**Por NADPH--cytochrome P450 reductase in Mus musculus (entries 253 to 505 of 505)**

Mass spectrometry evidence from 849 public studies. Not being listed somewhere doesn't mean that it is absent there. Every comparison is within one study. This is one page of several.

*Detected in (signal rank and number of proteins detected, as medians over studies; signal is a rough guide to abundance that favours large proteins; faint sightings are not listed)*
• blastocyst  rank 1200 of 4300 (4 studies, 930 to 1400)
• left ventricle  rank 1300 of 4900 (4 studies, 1200 to 1500)
• colon enterocytes  rank 710 of 1500 (1 study)
• heart left ventricle  rank 1200 of 4200 (5 studies, 400 to 1600)
• full-grown oocytes  rank 1000 of 3200 (2 studies, 960 to 1100)
• retina  rank 1000 of 3100 (13 studies, middle half 800 to 1300)
• Th2 cells  rank 1600 of 7200 (2 studies, 990 to 2100)
• naive CD8+ T cells  rank 1300 of 4700 (2 studies, 1100 to 1400)
• muscle satellite cells  rank 960 of 2700 (1 study)
• 4-cell embryo  rank 840 of 2000 (3 studies, 840 to 930)
• cornea (Mus musculus with Homo sapiens)  rank 540 of 830 (1 study)
• CD8+ T cells  rank 1500 of 6500 (14 studies, middle half 1100 to 1800)
• peritoneal macrophages  rank 1600 of 6800 (1 study)
• prostate  rank 1100 of 3100 (2 studies, 1000 to 1100)
• lineage-negative bone marrow cells  rank 1200 of 4000 (1 study)
• iKras PDAC cells  rank 1400 of 5100 (1 study)
• spleen B cells  rank 1500 of 5900 (2 studies, 1400 to 1500)
• C2C12 myotubes  rank 1200 of 3700 (4 studies, 380 to 1900)
• right ventricle  rank 1400 of 4900 (3 studies, 1200 to 1400)
• 8-cell embryo  rank 1200 of 3900 (2 studies, 1200 to 1300)
• cerebellum  rank 1300 of 4500 (10 studies, middle half 1100 to 1500)
• cortical projection neurons  rank 750 of 1400 (1 study)
• reprogrammed hepatocytes  rank 1200 of 3800 (1 study)
• heart  rank 1200 of 3800 (30 studies, middle half 910 to 1500)
• intestinal smooth muscle  rank 620 of 960 (1 study)
• 2-cell embryo  rank 860 of 1800 (2 studies, 800 to 920)
• round spermatids  rank 1600 of 6100 (2 studies, 1500 to 1700)
• pluripotent stem cells  rank 1700 of 7000 (1 study)
• suprachiasmatic nucleus  rank 800 of 1500 (1 study)
• oocytes  rank 1100 of 2800 (6 studies, 950 to 2100)
• bone marrow pro/pre-B cells  rank 1400 of 4200 (1 study)
• 1-cell embryo  rank 940 of 2000 (2 studies, 880 to 990)
• cardiac outflow tract  rank 1700 of 6200 (1 study)
• gastruloids  rank 1500 of 5000 (1 study)
• paw skin  rank 1800 of 6900 (2 studies, 1600 to 1900)
• dentate gyrus  rank 1300 of 3800 (2 studies, 1200 to 1400)
• embryonic stem cells  rank 1500 of 5000 (25 studies, middle half 1100 to 2000)
• skin  rank 1100 of 2600 (4 studies, 940 to 1300)
• hepatocellular carcinoma tumor  rank 710 of 1100 (1 study)
• spinal cord  rank 1200 of 3300 (5 studies, 960 to 1900)
• quadriceps muscle  rank 1200 of 3100 (3 studies, 960 to 2100)
• CGR8 cells  rank 1700 of 6000 (1 study)
• TtT/GF cells  rank 990 of 2000 (1 study)
• Paneth cells (Mus musculus with Salmonella enterica)  rank 1500 of 4600 (1 study)
• colon crypt stem cells  rank 890 of 1600 (1 study)
• aortic root  rank 1100 of 2400 (1 study)
• bone marrow inflammatory monocytes  rank 1800 of 6700 (1 study)
• brainstem  rank 1600 of 5000 (2 studies, 1200 to 1900)
• Paneth cells  rank 1500 of 4600 (1 study)
• colon secretory progenitor cells  rank 770 of 1100 (1 study)
• head  rank 1700 of 5800 (1 study)
• 3T3-L1 adipocytes  rank 1300 of 3000 (1 study)
• heart infarct border zone  rank 1300 of 2900 (1 study)
• midbrain  rank 1700 of 5100 (1 study)
• peritoneal exudate cells  rank 1700 of 4700 (1 study)
• LSK hematopoietic stem and progenitor cells  rank 950 of 1500 (1 study)
• dentate gyrus granule cell layer  rank 1500 of 3700 (1 study)
• tail tendon  rank 1200 of 2300 (1 study)
• metaphase II oocytes  rank 1000 of 1600 (1 study)
• hippocampal CA pyramidal cell layer  rank 1500 of 3800 (1 study)
• medial prefrontal cortex  rank 1200 of 2400 (1 study)
• neocortex  rank 1800 of 5100 (1 study)
• oocytes and preimplantation embryos  rank 1300 of 2600 (1 study)
• soleus muscle  rank 1800 of 4500 (6 studies, 1500 to 2200)
• rectus femoris muscle  rank 1500 of 2700 (1 study)
• cortical GFP-negative cells  rank 1800 of 3900 (2 studies, 1600 to 2100)
• skeletal muscle  rank 1700 of 3500 (12 studies, middle half 1200 to 1800)
• gastrocnemius muscle  rank 1900 of 4100 (3 studies, 1500 to 2400)
• activated T cells  rank 1400 of 2300 (1 study)
• urine  rank 1400 of 2000 (1 study)
• marginal zone B cells  rank 2200 of 4900 (1 study)
• splenic marginal zone B cells  rank 2200 of 4900 (1 study)
• muscle-tendon junction  rank 1900 of 3400 (1 study)
• peripheral nerve  rank 1800 of 2900 (1 study)
• tibialis anterior muscle  rank 1900 of 3000 (1 study)
• hippocampal graft (Homo sapiens with Mus musculus)  rank 3100 of 7600 (1 study)
• mammary xenograft tumor (Homo sapiens with Mus musculus)  rank 4800 of 8100 (1 study)

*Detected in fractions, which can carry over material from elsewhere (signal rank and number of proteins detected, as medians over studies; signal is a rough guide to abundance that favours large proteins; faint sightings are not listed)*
• lung, integral membranes  rank 12 of 2200 (1 study)
• intestine, integral membranes  rank 22 of 1900 (1 study)
• kidney, integral membranes  rank 29 of 1700 (1 study)
• small intestinal epithelial cells, membranes  rank 65 of 6400 (1 study)
• bone marrow-derived macrophages, phagosomes  rank 49 of 2100 (1 study)
• adipocytes, extracellular vesicles  rank 46 of 1800 (1 study)
• hepatic stellate cells, membranes  rank 75 of 3900 (1 study)
• intestinal organoids, mitochondria  rank 67 of 2700 (1 study)
• liver, nuclear extract  rank 100 of 6500 (1 study)
• urinary bladder, integral membranes  rank 62 of 1800 (1 study)
• primary hepatocytes, insoluble fraction  rank 69 of 2200 (1 study)
• liver, post-nuclear supernatant  rank 100 of 3800 (1 study)
• lung, nuclear extract  rank 140 of 7400 (1 study)
• liver, cytoplasm  rank 140 of 6600 (1 study)
• bronchoalveolar lavage fluid, extracellular vesicles  rank 30 of 280 (2 studies, 18 to 42)
• bone marrow, membranes  rank 190 of 8500 (1 study)
• spleen, integral membranes  rank 110 of 2200 (1 study)
• lung, soluble fraction  rank 99 of 1900 (1 study)
• kidney, extracted fraction  rank 130 of 2300 (1 study)
• embryonic fibroblasts, membranes  rank 190 of 3700 (1 study)
• J774 macrophages, light membranes  rank 170 of 3100 (1 study)
• placenta, extracellular vesicles  rank 110 of 1200 (1 study)
• COPI vesicles  rank 73 of 560 (1 study)
• MH-S cells, extracellular vesicles  rank 210 of 4300 (1 study)
• lung, insoluble fraction  rank 150 of 2000 (1 study)
• heart, integral membranes  rank 120 of 1100 (1 study)
• brown adipocytes, mitochondria  rank 230 of 3200 (1 study)
• kidney, nuclear extract  rank 390 of 7200 (1 study)
• primary myoblasts, cytoplasm  rank 290 of 3800 (1 study)
• forebrain, integral membranes  rank 210 of 1900 (1 study)
• liver, mitochondria  rank 240 of 1900 (6 studies, 92 to 300)
• gonadal white adipocytes, culture medium  rank 480 of 6900 (1 study)
• cerebral cortex, synaptoneurosomes  rank 540 of 8600 (1 study)
• liver, membranes  rank 340 of 3500 (1 study)
• brain, membranes  rank 380 of 3900 (3 studies, 320 to 760)
• retina, membranes  rank 400 of 4200 (1 study)
• skeletal muscle, integral membranes  rank 220 of 1100 (1 study)
• hippocampus, autophagic vesicles  rank 280 of 1800 (1 study)
• GT1-7 cells, light organelle pellet  rank 400 of 3500 (1 study)
• small intestine, extracellular vesicles  rank 210 of 900 (1 study)
• brown adipose tissue, mitochondria  rank 280 of 1500 (3 studies, 150 to 370)
• heart, membranes  rank 480 of 3800 (2 studies, 380 to 590)
• C2C12 cells, cytoplasm  rank 660 of 6900 (1 study)
• brain, synaptic vesicles  rank 440 of 3100 (1 study)
• E0771 LM2 cells, plasma membrane  rank 470 of 3300 (1 study)
• testis, 80S ribosomes  rank 310 of 1400 (1 study)
• liver, nucleus  rank 440 of 2800 (1 study)
• RAW264.7 cells, phagosomes  rank 440 of 2800 (1 study)
• hippocampus, synaptosomes  rank 600 of 4800 (5 studies, 410 to 1500)
• neocortex, polysomes  rank 390 of 2000 (1 study)
• striatum, synaptosomes  rank 810 of 7800 (1 study)
• GT1-7 cells, mitochondria  rank 560 of 3400 (1 study)
• bone marrow-derived dendritic cells, phagosomes  rank 480 of 2300 (1 study)
• neocortex, 80S ribosomes  rank 490 of 2200 (1 study)
• T-cell blasts, exosomes  rank 570 of 3100 (1 study)
• cortical neurons, membranes  rank 480 of 2100 (1 study)
• brain microvessels, microvascular fragments  rank 1000 of 9100 (1 study)
• hippocampus, P2 membrane fraction  rank 590 of 2900 (1 study)
• heart left ventricle, soluble fraction  rank 690 of 3800 (1 study)
• embryonic fibroblasts, chromatin gradient fraction 2  rank 490 of 1900 (1 study)
• cortical neuron neurites, neurites  rank 760 of 4500 (1 study)
• hippocampus, FACS-sorted mossy fiber synaptosomes  rank 560 of 2400 (1 study)
• liver, extracellular matrix  rank 640 of 2800 (1 study)
• cerebral cortex, synaptosomes  rank 1000 of 6400 (2 studies, 420 to 1600)
• brain endothelial cells, culture medium  rank 570 of 2000 (1 study)
• cortical neuron soma, soma  rank 980 of 5800 (1 study)
• lung, extracellular vesicles  rank 690 of 2600 (1 study)
• pancreas, soluble fraction  rank 850 of 4000 (1 study)
• striatum synaptosomes, synaptosomes  rank 700 of 2500 (1 study)
• T-cell blasts, T-cell immunological synaptosomes  rank 810 of 3300 (1 study)
• inferior colliculus, synaptosome-enriched P2 fraction  rank 960 of 4700 (1 study)
• iKras PDAC cells, OOPS organic phase  rank 770 of 2800 (1 study)
• brain, mitochondria  rank 840 of 3100 (1 study)
• hippocampus, synaptic membranes  rank 820 of 2900 (1 study)
• brain, synaptoneurosomes  rank 1000 of 4300 (1 study)
• mesothelial cells, membranes  rank 1200 of 6000 (1 study)
• small intestinal epithelial cells, cytosol  rank 1100 of 4900 (1 study)
• frontal cortex, synaptosomes  rank 890 of 3000 (1 study)
• retina outer nuclear layer, outer nuclear layer  rank 930 of 3200 (1 study)
• C2C12 cells, nucleus  rank 1300 of 5800 (1 study)
• stem cells, chromatin  rank 1200 of 4600 (1 study)
• brain endothelial cells, extracellular vesicles  rank 1400 of 4900 (1 study)
• cerebral cortex, cytosol  rank 2100 of 8200 (1 study)
• hippocampus, cytosol  rank 2100 of 7800 (1 study)
• bone marrow, cytoplasm  rank 2200 of 8000 (1 study)

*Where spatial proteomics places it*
• endoplasmic reticulum  cortical neurons, kidney, liver, tibialis anterior muscle
• endoplasmic reticulum and golgi apparatus  E14TG2a cells

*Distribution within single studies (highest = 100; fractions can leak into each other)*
• liver 100, kidney 68, brain 27
• intestinal villus 100, intestinal crypt (Paneth cell-enriched) 40, intestinal smooth muscle 31
• lung 100, kidney 28, thymus 2, spleen 2
• liver nucleus 100, brain nucleus 14, liver pericentric heterochromatin 7, brain pericentric heterochromatin 2
• tendon 100, muscle-tendon junction 12, skeletal muscle 12
• cultured microglia 100, BV-2 cells 59, microglia 15
• liver 100, kidney 70, brain 24
• gonadal adipose tissue 100, subcutaneous white adipose tissue 81, lung 58, liver 38, down to heart 11
• fractions of neural stem cells: whole 100, nucleus 91, cytosol 32
• fractions of 4T1 cells: 2800 g pellet 100, large extracellular vesicles 42, blebbisomes 30, motile vesicles 24, down to small extracellular vesicles 6

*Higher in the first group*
• anti-CD40 + IL-4 (40 h) vs naive, in B cells purified from lymph nodes of adult C57BL/6 mice: 1.5x (n=3)
• CYLD-deficient vs wild-type, day 3 of reprogramming, in mouse embryonic fibroblasts and early iPSC colonies during reprogramming with Yamanaka factors: 1.8x (n=3)
• COX10 knockout vs wild type, in gastrocnemius muscle of adult male mice: 2.1x (n=3)
• heterozygous Chchd10 mutant knock-in vs wild type, in heart tissue of mice: 1.7x (n=4)
• cardiac-specific Cox10 knockout vs wild type, in heart of young mice: 2.5x (n=5)
• hypoxia (10% O2) 48 h vs normoxia, in mouse HL-1 cardiomyocyte cells: 1.5x (n=3)
• differentiated enterocyte-like state (Wnt inhibition with IWP-2) vs crypt-like state (Wnt stimulation with CHIR99021), in mini-gut organoids grown from mouse Lgr5+ intestinal stem cells in Matrigel: 2.5x (n=3)
• differentiated (Wnt inhibition, IWP-2) vs crypt-like (Wnt stimulation, CHIR99021), in mini-gut organoids grown in Matrigel from mouse Lgr5+ intestinal stem cells: 2.5x (n=3)
• 4 weeks vs 1 week of age, in kidney of C57BL/6J mice: 2.5x (n=10)
• AML1-ETO-driven vs MLL-AF9-driven leukemia, in leukemia stem cell-enriched GFP+Kit+ bone marrow cells from mice transplanted with LSK cells transduced with an oncogene: 1.8x (n=4)
• SEKI melanoma xenograft cachexia vs tumour-free controls, males, in liver of BALB/c nude mice: 1.4x (n=2)
• IMT vs vehicle, both on a high-fat diet, in liver tissue of adult male C57BL/6N mice on a high-fat diet: 1.7x (n=3)
• high-fat diet with ethanol in drinking water vs untreated, in peptidisc membrane protein library from liver of mice: 1.5x (n=3)
• osmotic stress (sucrose 450 mosm/L, 24 h) vs control medium, both mock transfected, in mouse embryonic fibroblast (MEF) cells: 2.3x (n=5)
• osmotic stress (sucrose 450 mosm/L, 24 h) vs control medium, both Bpgm knockdown, in mouse embryonic fibroblast (MEF) cells: 1.8x (n=5)
• CpG vs mock, in MutuDC dendritic cell line from mouse: 1.5x (n=3)
• E15.5 vs E14, in neocortex lysate of CD-1 mice: 2.2x (n=3)
• 24 h 2D culture of primary hepatocytes vs whole liver, in primary hepatocytes isolated from liver of adult male C57BL/6NTac mice and 2D-cultured vs liver of adult male C57BL/6NTac mice: 2.4x (n=8)
• IFN-γ and LPS (24 h) vs untreated, in mouse RAW264.7 macrophage cell line: 2.1x (n=3, technical repeats)
• Maea conditional knockout (Vav1-Cre) vs wild type, in sorted blood reticulocytes of mice: 1.6x (n=2)
• dietary restriction vs ad libitum feeding, in small intestinal crypts of young mice: 2.1x (n=4)
• zygotene vs leptotene spermatocytes, in sorted male germ cells from mouse testis: 2.3x (n=3)

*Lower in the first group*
• trametinib plus nintedanib (3 days) vs untreated, in secreted proteins in concentrated culture supernatant of mouse 9091 pancreatic cancer cells: 1.7x (n=3)
• trametinib plus nintedanib (7 days) vs untreated, in secreted proteins in concentrated culture supernatant of mouse 9091 pancreatic cancer cells: 1.7x (n=3)
• Candida albicans infection (5 days) vs PBS injection, in flow-sorted bone marrow neutrophils of adult mice: 1.6x (n=3)
• DSS colitis day 80 vs healthy, in decellularized extracellular matrix of colon from mice: 2.2x (n=5)
• day 3 vs day 0 of reprogramming, wild-type, in mouse embryonic fibroblasts and early iPSC colonies during reprogramming with Yamanaka factors: 2.2x (n=3)
• day 3 vs day 0 of reprogramming, CYLD-deficient, in mouse embryonic fibroblasts and early iPSC colonies during reprogramming with Yamanaka factors: 1.9x (n=3)
• 8 weeks high-fat diet vs 8 weeks regular chow, in epididymal visceral white adipose tissue of mice: 2.1x (n=5)
• 4 weeks high-fat diet then 4 weeks chow vs 8 weeks regular chow, in epididymal visceral white adipose tissue of mice: 1.9x (n=5)
• unilateral ureteral obstruction vs sham operation, in kidney of adult mice: 3.7x (n=5)
• postnatal day 30 vs postnatal day 1, wild type, in whole lenses of postnatal day 30 C57BL/6J mice vs whole lenses of postnatal day 1 C57BL/6J mice: 1.5x (n=3)
• hepatocyte Tsc1 knockout vs wild type, in livers of adult female mice after 24 h fasting: 1.4x (n=4)
• hepatocyte Tsc1 knockout with RagA GTP vs wild type, in livers of adult female mice after 24 h fasting: 1.6x (n=4)
• bleomycin vs saline, in Vcan heterozygous mice, in lung tissue of mice: 2.8x (n=3)
• bleomycin (21 days) vs PBS, in wild type, in lung of adult C57BL/6J mice: 1.6x (n=3)
• 32 °C vs 37 °C, both in 350 mOsm/l medium, in quiescent primary lung fibroblasts from mice, grown to confluence in culture: 1.4x (n=2)
• Ndufs4 knockout vs non-targeting control, in allograft tumors of mouse melanoma cells grown in C57BL/6 mice: 1.4x (n=4)
• tirapazamine-resistant subline (kept in 5 µM tirapazamine) vs parental line, in mouse MH22a hepatoma cells: 2x (n=3)
• IFN-γ activation vs resting, in phagosomes isolated from RAW264.7 mouse macrophages: 2.3x (n=3)
• high-fat diet vs control diet, in visceral white adipose tissue of adult male C57BL/6 mice: 2.1x (n=6)

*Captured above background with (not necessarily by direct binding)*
• FZD4-BioID pull-down vs GFP-BioID pull-down, in streptavidin pull-downs of V5-FZD4-BioID from mouse bEnd.3 brain endothelial cells vs streptavidin pull-downs of GFP-BioID from mouse bEnd.3 brain endothelial cells: 4.3x (n=2)
• TurboID-expressing cells vs untransduced cells, both with biotin and PBS, in streptavidin pull-downs of biotinylated proteins from BV-2 mouse microglia expressing TurboID alone vs streptavidin pull-downs of biotinylated proteins from untransduced BV-2 mouse microglia: quantified only in TurboID PBS (n=3)
• CD5-OST pull-down vs wild-type control pull-down, anti-CD3 and anti-CD4 stimulation for 300 s, in Strep-Tactin pull-downs from short-term expanded primary CD4+ T cells of mice: quantified only in CD5 300 s (n=3)
• anti-Menin pull-down vs control IgG pull-down, in cerebral cortex of E18.5 mouse embryos: quantified only in Menin IP (n=2)
• HRP-coated E. coli phagosome labeling vs unlabeled E. coli control, in phagosome lumen proximity-labeling pull-downs from immortalized mouse bone marrow-derived macrophages: 7x (n=3)
• APEX2-CCNF biotinylation with biotin-phenol vs without biotin-phenol, in streptavidin pull-downs from mouse N2a cells stably expressing myc-APEX2-CCNF: quantified only in with biotin-phenol (n=3)
• B2 SINE 5' fragment RNA pull-down vs biotin-only pull-down, in sciatic nerve axoplasm of mice, pulled down with biotinylated RNA: 3x (n=3)
• B2 SINE 3' fragment RNA pull-down vs biotin-only pull-down, in sciatic nerve axoplasm of mice, pulled down with biotinylated RNA: 2.8x (n=3)
• APEX2 labeling vs APEX2-negative control, in streptavidin pull-downs from ventral midbrain of adult mice with APEX2 expressed in dopaminergic neurons: quantified only in VM APEX2 (n=4)

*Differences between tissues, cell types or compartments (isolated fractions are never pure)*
• MoVes vs small EVs, in extracellular vesicles from mouse 4T1 breast cancer cells: 4.8x higher (n=3)
• MoVes vs large EVs, in extracellular vesicles from mouse 4T1 breast cancer cells: 1.9x lower (n=3)
• isolated brain endothelial cells vs full brain tissue, in Mus musculus: 1.6x higher (n=4)
• GFP-positive interneurons vs GFP-negative cells, both sham, in Mus musculus: 1.9x lower (n=6)
• crypt region (Paneth cell-enriched) vs villi, in laser-capture microdissected regions of mouse small intestine: 2.4x lower (n=3)
• kidney vs brain, in Mus musculus: 2.4x higher (n=2)
• kidney vs brain, in Mus musculus: 2.9x higher (n=2)
• kidney vs liver, ZT4, in Mus musculus nuclear extract: 4.2x lower (n=3)
• kidney vs liver, ZT7, in Mus musculus nuclear extract: 1.9x lower (n=3)
• kidney vs liver, ZT10, in Mus musculus nuclear extract: 2.1x lower (n=3)
• Lgr5-high cells vs Lgr5-low cells, in Mus musculus: 1.7x lower (n=12)
• lobule layer 8 vs lobule layer 1, in hepatocytes sorted by CD73 and E-cadherin from mouse liver: 4.1x lower (n=5)
• liver vs brain, in Mus musculus: 3.6x higher (n=2)
• pericentric heterochromatin vs whole nuclei, liver, in Mus musculus liver: 15x lower (n=3)
• liver vs brain, in Mus musculus: 4.2x higher (n=2)
• lung vs kidney, in Mus musculus: 3.1x higher (n=3)
• lung vs liver, ZT10, in Mus musculus nuclear extract: 1.9x lower (n=3)
• nucleus vs cytosol, in mouse neural stem cells: 2.4x higher (n=4)
• sorted mast cells vs total peritoneal exudate cells, in Mus musculus: 2.4x higher (n=6)
• podocytes vs endothelial cells, in Mus musculus: 1.7x lower (n=5)
• outer nuclear layer vs photoreceptor segments, in control mice, in Mus musculus: 1.7x higher (n=6)
• epithelial cell-enriched fraction vs whole jejunum tissue, in Mus musculus: 1.6x higher (n=9)
• TIS vs parental cell lysate, in Mus musculus T-cell blasts: 1.8x lower (n=3)
• exosomes vs parental cell lysate, in Mus musculus T-cell blasts: 4.4x higher (n=3)
• TIS vs parental cell lysate, in Mus musculus T-cell blasts: 2.8x higher (n=3)
• exosomes vs parental cell lysate, in Mus musculus T-cell blasts: 2.1x lower (n=3)
• tendon vs central muscle, in soleus muscle of mice, dissected into parts: 8.9x higher (n=4)
• tendon vs muscle-tendon junction, in soleus muscle of mice, dissected into parts: 7.3x higher (n=4)

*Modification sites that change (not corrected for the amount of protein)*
• S268 phosphorylation (P37040): JAK2 V617F vs wild-type JAK2, both untreated, in mouse Ba/F3 pro-B cells expressing JAK2: 2x higher (n=4)